**Tb927.9.12630 – glycerol kinase, glycosomal in Trypanosoma brucei**

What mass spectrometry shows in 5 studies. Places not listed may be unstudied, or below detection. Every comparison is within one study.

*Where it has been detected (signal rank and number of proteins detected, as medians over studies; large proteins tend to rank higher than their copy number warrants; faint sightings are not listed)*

- cultured cells  rank 14 of 3600 (3 studies, 8 to 68)
- bloodstream form  rank 15 of 3900 (1 study)

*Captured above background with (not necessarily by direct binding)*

- TbVPS23 pull-down vs untagged control pull-down — anti-GFP pull-downs from cryomilled Trypanosoma brucei cells — 2.3-fold (n=2)